**AP-3 complex subunit sigma-2 (Ap3s2) in Mus musculus**

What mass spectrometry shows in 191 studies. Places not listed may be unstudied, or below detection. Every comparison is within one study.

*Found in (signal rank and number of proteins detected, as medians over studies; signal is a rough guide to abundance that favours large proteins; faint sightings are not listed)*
- peripheral nerve; rank 750 of 2900 (1 study)
- midbrain; rank 1300 of 5100 (1 study)
- olfactory bulb; rank 1300 of 2800 (1 study)
- pancreatic islets; rank 2600 of 8400 (3 studies, 2300 to 5300)
- hypothalamus; rank 2300 of 6200 (6 studies, 1400 to 3100)
- cerebellum; rank 2400 of 6500 (4 studies, 1300 to 2700)
- RAW264.7 cells; rank 2400 of 6200 (1 study)
- hippocampus; rank 2100 of 5000 (24 studies, middle half 1800 to 2800)
- nucleus accumbens; rank 2200 of 5400 (1 study)
- cortex; rank 2500 of 6700 (1 study)
- blastocyst; rank 2300 of 5200 (2 studies, 2100 to 2400)
- C2C12 myotubes; rank 2300 of 5300 (2 studies, 940 to 3700)
- ML-1 cells; rank 2700 of 7000 (1 study)
- neural retina; rank 2600 of 6200 (2 studies, 2100 to 3000)
- brain; rank 2600 of 5800 (32 studies, middle half 2200 to 3600)
- bEnd.3 cells; rank 2500 of 5300 (2 studies, 1800 to 3200)
- Neuro-2a cells; rank 3000 of 7200 (2 studies, 2800 to 3200)
- prefrontal cortex; rank 2700 of 5600 (4 studies, 2000 to 2700)
- astrocytes; rank 2800 of 6200 (1 study)
- striatum; rank 2700 of 5700 (5 studies, 1200 to 3400)
- cerebral cortex; rank 3000 of 6600 (9 studies, middle half 2000 to 3600)
- glomerulus; rank 2600 of 5000 (2 studies)
- primary neurons; rank 3500 of 9200 (1 study)
- dorsal root ganglion; rank 3500 of 8800 (2 studies, 3000 to 3900)
- glomeruli; rank 3700 of 9700 (1 study)
- ventral tegmental area; rank 2100 of 3200 (1 study)
- retina; rank 2900 of 6100 (5 studies, 2400 to 3300)
- splenic red pulp macrophages; rank 3000 of 6400 (1 study)
- hippocampal neurons; rank 3300 of 7300 (2 studies, 2700 to 3800)
- spinal cord macrophages; rank 3500 of 8400 (1 study)
- left ventricle; rank 2900 of 5100 (2 studies, 2400 to 3400)
- soleus muscle; rank 2800 of 5000 (2 studies, 2600 to 3100)
- spinal cord; rank 3000 of 5400 (2 studies, 2100 to 3900)
- cancer-associated fibroblasts; rank 3000 of 5500 (1 study)
- microglia; rank 3400 of 6800 (4 studies, 2800 to 5600)
- forebrain excitatory neurons; rank 2800 of 4700 (1 study)
- mIMCD3 cells; rank 3100 of 5500 (1 study)
- heart; rank 3200 of 5900 (5 studies, 3200 to 4200)
- embryonic stem cells; rank 3300 of 6100 (11 studies, middle half 3000 to 4000)
- dentate gyrus granule cell layer; rank 2600 of 3700 (1 study)
- thalamus; rank 4100 of 8800 (1 study)
- colon; rank 4200 of 9400 (2 studies, 4200 to 4300)
- lung; rank 3700 of 7000 (7 studies, 3200 to 5000)
- pluripotent stem cells; rank 3700 of 7000 (1 study)
- heart left ventricle; rank 3200 of 5000 (1 study)
- liver; rank 4100 of 8300 (6 studies, 3700 to 6600)
- kidney tubules; rank 3500 of 6100 (2 studies, 3400 to 3700)
- J774A.1 cells; rank 3500 of 5900 (1 study)
- right ventricle; rank 3200 of 4800 (2 studies, 3100 to 3300)
- cortical neurons; rank 3500 of 5800 (4 studies, 2200 to 5500)
- MIN6 cells; rank 4200 of 8300 (1 study)
- embryo head; rank 4000 of 7400 (1 study)
- B16-F10 cells; rank 4000 of 7400 (1 study)
- mast cells; rank 3900 of 6600 (1 study)
- lung adenocarcinoma cells; rank 3600 of 5500 (1 study)
- peritoneal macrophages; rank 4100 of 6800 (1 study)
- sciatic nerve; rank 4200 of 7000 (3 studies, 3700 to 4400)
- B16 cells; rank 3700 of 5600 (1 study)
- paw skin; rank 4200 of 6900 (2 studies, 4100 to 4300)
- BV-2 cells; rank 4600 of 8100 (1 study)
- activated B cells; rank 4500 of 7800 (2 studies, 4200 to 4900)
- large intestine; rank 4400 of 7300 (1 study)
- kidney; rank 4300 of 6600 (7 studies, 3400 to 6100)
- embryonic fibroblasts; rank 4900 of 8300 (4 studies, 4000 to 5900)
- spleen; rank 5000 of 8300 (5 studies, 4100 to 6000)
- forebrain; rank 4900 of 7600 (1 study)
- spinal cord stem cell cultures; rank 5100 of 7700 (1 study)
- spermatocytes; rank 4900 of 7000 (1 study)
- CD8+ T cells; rank 5300 of 7700 (1 study)
- stomach; rank 5300 of 7700 (3 studies, 3400 to 5600)
- subcutaneous adipose tissue; rank 6000 of 8700 (1 study)
- visceral adipose tissue; rank 6000 of 8700 (1 study)
- testis; rank 6400 of 9600 (2 studies, 6000 to 6800)

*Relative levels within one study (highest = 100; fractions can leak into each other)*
- blastocyst 100, 8-cell embryo 34
- brain 100, kidney 30, liver 24
- brain 100, lung 45, stomach 41, kidney 38, down to subcutaneous white adipose tissue 13
- dorsal spinal cord 100, dorsal root ganglion 67, paw skin 37, sciatic nerve 34

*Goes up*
- brain of C57BL/6J mice; 4 weeks vs 1 week of age: 1.7× (n=9)
- liver of mice; CDAHFD vs regular chow: 1.9× (n=6)
- liver of mice; liver-specific Lonp1 knockout vs wild type: 1.8× (n=3)

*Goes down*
- B cells purified from lymph nodes of adult C57BL/6 mice; anti-CD40 + IL-4 (40 h) vs naive: 1.9× (n=3)
- B cells purified from lymph nodes of adult C57BL/6 mice; anti-IgM + anti-CD40 + IL-4 (40 h) vs naive: 1.7× (n=3)
- B cells purified from lymph nodes of adult C57BL/6 mice; anti-IgM + IL-4 (40 h) vs naive: 2.1× (n=3)
- C2C12 mouse myotubes; T-cadherin siRNA vs control siRNA: 1.5× (n=4)
- C2C12 mouse myotubes; sorafenib vs DMSO: 2.8× (n=3)
- mouse embryonic stem cells (E14TG2a) differentiated towards epiblast-like cells; 48 h of epiblast-like cell induction vs untreated: 1.6× (n=4)
- mouse embryonic stem cells (E14TG2a) differentiated towards epiblast-like cells; 72 h of epiblast-like cell induction vs untreated: 1.5× (n=4)
- allograft tumors of mouse melanoma cells grown in C57BL/6 mice; Ndufs4 knockout vs non-targeting control: 1.4× (n=4)
- mouse RAW264.7 macrophage cell line; IFN-γ and LPS (24 h) vs untreated: quantified only in M0 untreated (n=3, technical repeats)
- sorted male germ cells from mouse testis; early pachytene vs zygotene spermatocytes: 2.3× (n=3)

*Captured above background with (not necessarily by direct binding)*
- brain tissue of wild-type and R6/2 Huntington's disease model mice, co-immunoprecipitation; anti-RBM5 rabbit antibody pull-down vs no-antibody control, wild type: 3× (n=4)
- streptavidin pull-downs from cortex of adult mice; Camk2a-TurboID neuron pull-down vs no-TurboID control pull-down: 4.5× (n=3)
- streptavidin pull-downs from L3-L5 dorsal root ganglia of adult mice fed biotin water; Advillin-Cre TurboID vs Cre-negative control, both given biotin water: 5.3× (n=8)

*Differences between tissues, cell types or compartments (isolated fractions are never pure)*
- Mus musculus; dorsal spinal cord vs dorsal root ganglia: 1.5× higher (n=6)
- Mus musculus; kidney vs brain: 3.4× lower (n=2)
- Mus musculus; liver vs brain: 4.2× lower (n=2)
- Mus musculus; pDC vs cDC1: 3× higher (n=4)
- Mus musculus; pDC vs cDC2: 2.1× higher (n=4)